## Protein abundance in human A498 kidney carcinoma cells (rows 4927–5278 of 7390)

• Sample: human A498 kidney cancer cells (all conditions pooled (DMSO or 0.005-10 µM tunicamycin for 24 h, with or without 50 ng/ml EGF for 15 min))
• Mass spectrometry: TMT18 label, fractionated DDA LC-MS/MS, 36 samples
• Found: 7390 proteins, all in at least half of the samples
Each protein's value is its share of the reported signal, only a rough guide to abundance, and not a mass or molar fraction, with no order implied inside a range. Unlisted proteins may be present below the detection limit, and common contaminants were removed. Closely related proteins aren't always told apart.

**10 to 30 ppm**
• ABCB10 (ATP-binding cassette sub-family B member 10, mitochondrial)
• ABRACL (Costars family protein ABRACL)
• ACCS (1-aminocyclopropane-1-carboxylate synthase-like protein 1)
• ADAM15 (Disintegrin and metalloproteinase domain-containing protein 15)
• ADCY9 (Adenylate cyclase type 9)
• ADGRG1 (Adhesion G-protein coupled receptor G1)
• ADIPOR1 (Adiponectin receptor protein 1)
• AGPAT1 (1-acyl-sn-glycerol-3-phosphate acyltransferase alpha)
• AKAP11 (A-kinase anchor protein 11)
• AMOTL2 (Angiomotin-like protein 2)
• ANKS3 (Ankyrin repeat and SAM domain-containing protein 3)
• APOBEC3B (DNA dC->dU-editing enzyme APOBEC-3B)
• APOBEC3C (DNA dC->dU-editing enzyme APOBEC-3C)
• APOO (MICOS complex subunit MIC26)
• ARID4B (AT-rich interactive domain-containing protein 4B)
• ARL2 (ADP-ribosylation factor-like protein 2)
• ASDURF (ASNSD1 upstream open reading frame protein)
• ATG4B (Cysteine protease ATG4B)
• ATPAF1 (ATP synthase mitochondrial F1 complex assembly factor 1)
• ATR (Serine/threonine-protein kinase ATR)
• BAZ2A (Bromodomain adjacent to zinc finger domain protein 2A)
• BNIP1 (Vesicle transport protein SEC20)
• BORCS7 (BLOC-1-related complex subunit 7)
• BRD7 (Bromodomain-containing protein 7)
• C1GALT1 (Glycoprotein-N-acetylgalactosamine 3-beta-galactosyltransferase 1)
• C1GALT1C1 (C1GALT1-specific chaperone 1)
• C1orf122 (Uncharacterized protein C1orf122)
• C1orf50 (Uncharacterized protein C1orf50)
• C1R (Complement C1r subcomponent)
• C2CD5 (C2 domain-containing protein 5)
• CACTIN (Splicing factor Cactin)
• CALCOCO1 (Calcium-binding and coiled-coil domain-containing protein 1)
• CCDC137 (Coiled-coil domain-containing protein 137)
• CCDC144CP (Putative coiled-coil domain-containing protein 144C)
• CCDC90B (Coiled-coil domain-containing protein 90B, mitochondrial)
• CCNA2 (Cyclin-A2)
• CDK16 (Cyclin-dependent kinase 16)
• CDK2AP1/CDK2AP2 (Cyclin-dependent kinase 2-associated protein 1)
• CDK5RAP2 (CDK5 regulatory subunit-associated protein 2)
• CDS2 (Phosphatidate cytidylyltransferase 2)
• CELSR1 (Cadherin EGF LAG seven-pass G-type receptor 1)
• CENPC (Centromere protein C)
• CEP192 (Centrosomal protein of 192 kDa)
• CERS6 (Ceramide synthase 6)
• CFAP410 (Cilia- and flagella-associated protein 410)
• CHCHD1 (Small ribosomal subunit protein mS37)
• CHKB (Choline/ethanolamine kinase)
• CHMP7 (Charged multivesicular body protein 7)
• CIAO3 (Cytosolic iron-sulfur assembly component 3)
• CLASRP (CLK4-associating serine/arginine rich protein)
• CLN5 (Bis(monoacylglycero)phosphate synthase CLN5)
• CLNS1A (Methylosome subunit pICln)
• CLP1 (Polyribonucleotide 5'-hydroxyl-kinase Clp1)
• CLTCL1 (Clathrin heavy chain 2)
• COMMD8 (COMM domain-containing protein 8)
• COPRS (Coordinator of PRMT5 and differentiation stimulator)
• CPEB2 (Cytoplasmic polyadenylation element-binding protein 2)
• CPNE8 (Copine-8)
• CUTC (Copper homeostasis protein cutC homolog)
• CYFIP2 (Cytoplasmic FMR1-interacting protein 2)
• DAXX (Death domain-associated protein 6)
• DCAF6 (DDB1- and CUL4-associated factor 6)
• DDX59 (Probable ATP-dependent RNA helicase DDX59)
• DEGS1 (Sphingolipid delta(4)-desaturase DES1)
• DERL1 (Derlin-1)
• DGLUCY (D-glutamate cyclase, mitochondrial)
• DMD (Dystrophin)
• DOP1B (Protein DOP1B)
• DPCD (Protein DPCD)
• DPH2 (2-(3-amino-3-carboxypropyl)histidine synthase subunit 2)
• DPY19L1 (Protein C-mannosyl-transferase DPY19L1)
• DTX2 (Probable E3 ubiquitin-protein ligase DTX2)
• DUSP11 (RNA/RNP complex-1-interacting phosphatase)
• DVL3 (Segment polarity protein dishevelled homolog DVL-3)
• DYRK1A (Dual specificity tyrosine-phosphorylation-regulated kinase 1A)
• ECD (Protein ecdysoneless homolog)
• ECM1 (Extracellular matrix protein 1)
• EED (Polycomb protein EED)
• EFNB1 (Ephrin-B1)
• ELF1 (ETS-related transcription factor Elf-1)
• ELF3 (ETS-related transcription factor Elf-3)
• ELP5 (Elongator complex protein 5)
• EPN3 (Epsin-3)
• ERCC1 (DNA excision repair protein ERCC-1)
• ERGIC2 (Endoplasmic reticulum-Golgi intermediate compartment protein 2)
• EXOSC4 (Exosome complex component RRP41)
• FADS3 (Fatty acid desaturase 3)
• FAM98C (Protein FAM98C)
• FARS2 (Phenylalanine--tRNA ligase, mitochondrial)
• FBF1 (Fas-binding factor 1)
• FBXL8 (F-box/LRR-repeat protein 8)
• FBXO4 (F-box only protein 4)
• FBXW11/BTRC (F-box/WD repeat-containing protein 11)
• FEZ2 (Fasciculation and elongation protein zeta-2)
• FHIP2B (FHF complex subunit HOOK-interacting protein 2B)
• FIG4 (Polyphosphoinositide phosphatase)
• FLCN (Folliculin)
• FOXJ2 (Forkhead box protein J2)
• FZD6 (Frizzled-6)
• GABPB1 (GA-binding protein subunit beta-1)
• GDAP2 (Ganglioside-induced differentiation-associated protein 2)
• GDF15 (Growth/differentiation factor 15)
• GEMIN8 (Gem-associated protein 8)
• GID4 (Glucose-induced degradation protein 4 homolog)
• GID8 (Glucose-induced degradation protein 8 homolog)
• GIGYF1 (GRB10-interacting GYF protein 1)
• GINS4 (DNA replication complex GINS protein SLD5)
• GLRX5 (Glutaredoxin-related protein 5, mitochondrial)
• GMIP (GEM-interacting protein)
• GORAB (RAB6-interacting golgin)
• GRB7 (Growth factor receptor-bound protein 7)
• GRK2 (Beta-adrenergic receptor kinase 1)
• GSTZ1 (Maleylacetoacetate isomerase)
• HERPUD1 (Homocysteine-responsive endoplasmic reticulum-resident ubiquitin-like domain member 1 protein)
• HIRIP3 (HIRA-interacting protein 3)
• HMGN5 (High mobility group nucleosome-binding domain-containing protein 5)
• HMMR (Hyaluronan mediated motility receptor)
• HNF1B (Hepatocyte nuclear factor 1-beta)
• HOMER2 (Homer protein homolog 2)
• HYI (Putative hydroxypyruvate isomerase)
• IBA57 (Iron-sulfur cluster assembly factor IBA57, mitochondrial)
• IL18 (Interleukin-18)
• IL4I1 (L-amino-acid oxidase)
• INPP4A (Inositol polyphosphate-4-phosphatase type I A)
• INPP5F (Phosphatidylinositide phosphatase SAC2)
• INTS11 (Integrator complex subunit 11)
• INTS9 (Integrator complex subunit 9)
• IRF9 (Interferon regulatory factor 9)
• ISCA2 (Iron-sulfur cluster assembly 2 homolog, mitochondrial)
• ITPR2 (Inositol 1,4,5-trisphosphate-gated calcium channel ITPR2)
• JMJD1C (Probable JmjC domain-containing histone demethylation protein 2C)
• KCTD18 (BTB/POZ domain-containing protein KCTD18)
• KCTD5 (BTB/POZ domain-containing protein KCTD5)
• KCTD7 (BTB/POZ domain-containing protein KCTD7)
• KHDC4 (KH homology domain-containing protein 4)
• KHDRBS3 (KH domain-containing, RNA-binding, signal transduction-associated protein 3)
• KIF15 (Kinesin-like protein KIF15)
• KRAS (GTPase KRas)
• LAMTOR4 (Ragulator complex protein LAMTOR4)
• LARP6 (La-related protein 6)
• LENG8 (Leukocyte receptor cluster member 8)
• LENG9 (Leukocyte receptor cluster member 9)
• LGALSL (Galectin-related protein)
• LGMN (Legumain)
• LIAS (Lipoyl synthase, mitochondrial)
• LLPH (Protein LLP homolog)
• LRCH1 (Leucine-rich repeat and calponin homology domain-containing protein 1)
• LRRC1 (Leucine-rich repeat-containing protein 1)
• LRRC20 (Leucine-rich repeat-containing protein 20)
• LRRC42 (Leucine-rich repeat-containing protein 42)
• LSM3 (U6 snRNA-associated Sm-like protein LSm3)
• LYSMD2 (LysM and putative peptidoglycan-binding domain-containing protein 2)
• LZIC (Protein LZIC)
• MAEA (E3 ubiquitin-protein transferase MAEA)
• MAP4K3 (Mitogen-activated protein kinase kinase kinase kinase 3)
• MAP9 (Microtubule-associated protein 9)
• MARK3 (MAP/microtubule affinity-regulating kinase 3)
• MBOAT2 (Membrane-bound glycerophospholipid O-acyltransferase 2)
• MBP (Myelin basic protein)
• MCUR1 (Mitochondrial calcium uniporter regulator 1)
• MED18 (Mediator of RNA polymerase II transcription subunit 18)
• MED29 (Mediator of RNA polymerase II transcription subunit 29)
• MELK (Maternal embryonic leucine zipper kinase)
• METAP1D (Methionine aminopeptidase 1D, mitochondrial)
• METTL15 (12S rRNA N(4)-cytidine methyltransferase METTL15)
• MGAT1 (Alpha-1,3-mannosyl-glycoprotein 2-beta-N-acetylglucosaminyltransferase)
• MGAT4B (Alpha-1,3-mannosyl-glycoprotein 4-beta-N-acetylglucosaminyltransferase B)
• MGRN1 (E3 ubiquitin-protein ligase MGRN1)
• MKLN1 (Muskelin)
• MKRN1 (E3 ubiquitin-protein ligase makorin-1)
• MKRN2 (E3 ubiquitin-protein ligase makorin-2)
• MMADHC (Cobalamin trafficking protein CblD)
• MOB2 (MOB kinase activator 2)
• MORC3 (MORC family CW-type zinc finger protein 3)
• MRPL33 (Large ribosomal subunit protein bL33m)
• MRPL35 (Large ribosomal subunit protein bL35m)
• MTARC2 (Mitochondrial amidoxime reducing component 2)
• MTHFSD (Methenyltetrahydrofolate synthase domain-containing protein)
• MTRR (Methionine synthase reductase)
• MVB12A (Multivesicular body subunit 12A)
• MYO9A (Unconventional myosin-IXa)
• NCKIPSD (NCK-interacting protein with SH3 domain)
• NDRG2 (Protein NDRG2)
• NECTIN2 (Nectin-2)
• NFATC2IP (NFATC2-interacting protein)
• NFKBIB (NF-kappa-B inhibitor beta)
• NGEF (Ephexin-1)
• NGRN (Neugrin)
• NOP9 (Nucleolar protein 9)
• NUDT15 (Nucleotide triphosphate diphosphatase NUDT15)
• NUDT16 (U8 snoRNA-decapping enzyme)
• NUSAP1 (Nucleolar and spindle-associated protein 1)
• NXT1 (NTF2-related export protein 1)
• OBSL1 (Obscurin-like protein 1)
• OGFOD2 (2-oxoglutarate and iron-dependent oxygenase domain-containing protein 2)
• OSBPL5 (Oxysterol-binding protein-related protein 5)
• OSBPL7 (Oxysterol-binding protein-related protein 7)
• PAM (Peptidyl-glycine alpha-amidating monooxygenase)
• PAN2 (PAN2-PAN3 deadenylation complex catalytic subunit PAN2)
• PARD6B (Partitioning defective 6 homolog beta)
• PARG (Poly(ADP-ribose) glycohydrolase)
• PARS2 (Probable proline--tRNA ligase, mitochondrial)
• PBX1/PBX2/PBX3 (Pre-B-cell leukemia transcription factor 1)
• PCIF1 (mRNA (2'-O-methyladenosine-N(6)-)-methyltransferase)
• PDCD2L (Programmed cell death protein 2-like)
• PDE6D (Retinal rod rhodopsin-sensitive cGMP 3',5'-cyclic phosphodiesterase subunit delta)
• PEG10 (Retrotransposon-derived protein PEG10)
• PEX16 (Peroxisomal membrane protein PEX16)
• PGGHG (Protein-glucosylgalactosylhydroxylysine glucosidase)
• PHC3 (Polyhomeotic-like protein 3)
• PHF10 (PHD finger protein 10)
• PHF23 (PHD finger protein 23)
• PHLDA1 (Pleckstrin homology-like domain family A member 1)
• PHRF1 (PHD and RING finger domain-containing protein 1)
• PI4K2B (Phosphatidylinositol 4-kinase type 2-beta)
• PIBF1 (Progesterone-induced-blocking factor 1)
• PIGO (GPI ethanolamine phosphate transferase 3, catalytic subunit)
• PIK3R2 (Phosphatidylinositol 3-kinase regulatory subunit beta)
• PIN4 (Peptidyl-prolyl cis-trans isomerase NIMA-interacting 4)
• PKP2 (Plakophilin-2)
• PLCE1 (1-phosphatidylinositol 4,5-bisphosphate phosphodiesterase epsilon-1)
• PLD1 (Phospholipase D1)
• PLEKHF2 (Pleckstrin homology domain-containing family F member 2)
• POLR1F (DNA-directed RNA polymerase I subunit RPA43)
• POLR2M/MYZAP (DNA-directed RNA polymerase II subunit GRINL1A)
• POLR3B (DNA-directed RNA polymerase III subunit RPC2)
• POLR3C (DNA-directed RNA polymerase III subunit RPC3)
• POP4 (Ribonuclease P protein subunit p29)
• POU2F1/POU2F2/POU2F3 (POU domain, class 2, transcription factor 1)
• PPP1R14B (Protein phosphatase 1 regulatory subunit 14B)
• PPP1R3D (Protein phosphatase 1 regulatory subunit 3D)
• PRKAB1 (5'-AMP-activated protein kinase subunit beta-1)
• PRKAR2B (cAMP-dependent protein kinase type II-beta regulatory subunit)
• PRKCE/PRKCH (Protein kinase C epsilon type)
• PRKRIP1 (PRKR-interacting protein 1)
• PRPF18 (Pre-mRNA-splicing factor 18)
• PTDSS2 (Phosphatidylserine synthase 2)
• PTGES (Prostaglandin E synthase)
• PTP4A2 (Protein tyrosine phosphatase type IVA 2)
• PTPN9 (Tyrosine-protein phosphatase non-receptor type 9)
• PTPRD (Receptor-type tyrosine-protein phosphatase delta)
• PTPRE (Receptor-type tyrosine-protein phosphatase epsilon)
• PTRHD1 (Putative peptidyl-tRNA hydrolase PTRHD1)
• PUS10 (tRNA pseudouridine synthase Pus10)
• RAB9A (Ras-related protein Rab-9A)
• RALGAPB (Ral GTPase-activating protein subunit beta)
• RANBP9 (Ran-binding protein 9)
• RAPGEF1 (Rap guanine nucleotide exchange factor 1)
• RBM6 (RNA-binding protein 6)
• RBMS2 (RNA-binding motif, single-stranded-interacting protein 2)
• RBMS3 (RNA-binding motif, single-stranded-interacting protein 3)
• RC3H1 (Roquin-1)
• RCOR3 (REST corepressor 3)
• RERE (Arginine-glutamic acid dipeptide repeats protein)
• RETREG2 (Reticulophagy regulator 2)
• RFK (Riboflavin kinase)
• RFT1 (Man(5)GlcNAc(2)-PP-dolichol translocation protein RFT1)
• RGPD3 (RanBP2-like and GRIP domain-containing protein 3)
• RHOB (Rho-related GTP-binding protein RhoB)
• RING1 (E3 ubiquitin-protein ligase RING1)
• RIT1 (GTP-binding protein Rit1)
• RMND1 (Required for meiotic nuclear division protein 1 homolog)
• RMND5A (E3 ubiquitin-protein transferase RMND5A)
• RNF135 (E3 ubiquitin-protein ligase RNF135)
• RNF2 (E3 ubiquitin-protein ligase RING2)
• RNF25 (E3 ubiquitin-protein ligase RNF25)
• RNGTT (mRNA-capping enzyme)
• RPAP2 (Putative RNA polymerase II subunit B1 CTD phosphatase RPAP2)
• RPF1 (Ribosome production factor 1)
• RPRD1A (Regulation of nuclear pre-mRNA domain-containing protein 1A)
• SAMD11 (Sterile alpha motif domain-containing protein 11)
• SBF2 (Myotubularin-related protein 13)
• SDCCAG8 (Serologically defined colon cancer antigen 8)
• SELENOH (Selenoprotein H)
• SERF2 (Small EDRK-rich factor 2)
• SERINC3 (Serine incorporator 3)
• SGTB (Small glutamine-rich tetratricopeptide repeat-containing protein beta)
• SIGMAR1 (Sigma non-opioid intracellular receptor 1)
• SIRT1 (NAD-dependent protein deacetylase sirtuin-1)
• SLC25A16 (Solute carrier family 25 member 16)
• SLC67A1 (Solute carrier family 67 member A1)
• SLX9 (Ribosome biogenesis protein SLX9 homolog)
• SNIP1 (Smad nuclear-interacting protein 1)
• SNTB1 (Beta-1-syntrophin)
• SNX16 (Sorting nexin-16)
• SNX17 (Sorting nexin-17)
• SPAG1 (Sperm-associated antigen 1)
• SPDL1 (Protein Spindly)
• STARD3NL (STARD3 N-terminal-like protein)
• STK25 (Serine/threonine-protein kinase 25)
• STX2 (Syntaxin-2)
• STXBP5 (Syntaxin-binding protein 5)
• SUPT4H1 (Transcription elongation factor SPT4)
• SURF2 (Surfeit locus protein 2)
• SUZ12 (Polycomb protein SUZ12)
• SYVN1 (E3 ubiquitin-protein ligase synoviolin)
• TAB2 (TGF-beta-activated kinase 1 and MAP3K7-binding protein 2)
• TAF1 (Transcription initiation factor TFIID subunit 1)
• TAF10 (Transcription initiation factor TFIID subunit 10)
• TAF6L (TAF6-like RNA polymerase II p300/CBP-associated factor-associated factor 65 kDa subunit 6L)
• TARBP2 (RISC-loading complex subunit TARBP2)
• TARS3 (Threonine--tRNA ligase 2, cytoplasmic)
• TBCK (TBC domain-containing protein kinase-like protein)
• TEFM (Transcription elongation factor, mitochondrial)
• TFCP2 (Alpha-globin transcription factor CP2)
• TGFB2 (Transforming growth factor beta-2 proprotein)
• THAP11 (THAP domain-containing protein 11)
• THBS1 (Thrombospondin-1)
• TLE3 (Transducin-like enhancer protein 3)
• TMEM115 (Transmembrane protein 115)
• TMEM205 (Transmembrane protein 205)
• TMEM70 (Transmembrane protein 70, mitochondrial)
• TMEM97 (Sigma intracellular receptor 2)
• TNFRSF10B (Tumor necrosis factor receptor superfamily member 10B)
• TPCN1 (Two pore channel protein 1)
• TPRKB (EKC/KEOPS complex subunit TPRKB)
• TPST1 (Protein-tyrosine sulfotransferase 1)
• TRAPPC6B (Trafficking protein particle complex subunit 6B)
• TRIM36 (E3 ubiquitin-protein ligase TRIM36)
• TRIT1 (tRNA dimethylallyltransferase)
• TRMT61A (tRNA (adenine(58)-N(1))-methyltransferase catalytic subunit TRMT61A)
• TRPM7 (Transient receptor potential cation channel subfamily M member 7)
• TRPT1 (tRNA 2'-phosphotransferase 1)
• TSKU (Tsukushi)
• TTC28 (Tetratricopeptide repeat protein 28)
• TULP3 (Tubby-related protein 3)
• UBE2A (Ubiquitin-conjugating enzyme E2 A)
• UBE2J1 (Ubiquitin-conjugating enzyme E2 J1)
• UBP1 (Upstream-binding protein 1)
• UBQLN2 (Ubiquilin-2)
• UEVLD (Ubiquitin-conjugating enzyme E2 variant 3)
• UGGT2 (UDP-glucose:glycoprotein glucosyltransferase 2)
• USP22 (Ubiquitin carboxyl-terminal hydrolase 22)
• USP3 (Ubiquitin carboxyl-terminal hydrolase 3)
• USP48 (Ubiquitin carboxyl-terminal hydrolase 48)
• VPS72 (Vacuolar protein sorting-associated protein 72 homolog)
• VPS8 (Vacuolar protein sorting-associated protein 8 homolog)
• VRK1 (Serine/threonine-protein kinase VRK1)
• WARS2 (Tryptophan--tRNA ligase, mitochondrial)
• WWP1 (NEDD4-like E3 ubiquitin-protein ligase WWP1)
• XPO6 (Exportin-6)
• YJU2 (Splicing factor YJU2)
• YPEL5 (Protein yippee-like 5)
• ZBTB20 (Zinc finger and BTB domain-containing protein 20)
• ZDHHC17 (Palmitoyltransferase ZDHHC17)
• ZFTRAF1 (Zinc finger TRAF-type-containing protein 1)
• ZGPAT (Zinc finger CCCH-type with G patch domain-containing protein)
• ZHX1 (Zinc fingers and homeoboxes protein 1)
• ZMYM2 (Zinc finger MYM-type protein 2)
• ZNF280C (Zinc finger protein 280C)
• ZNF417 (Zinc finger protein 417)
• ZZZ3 (ZZ-type zinc finger-containing protein 3)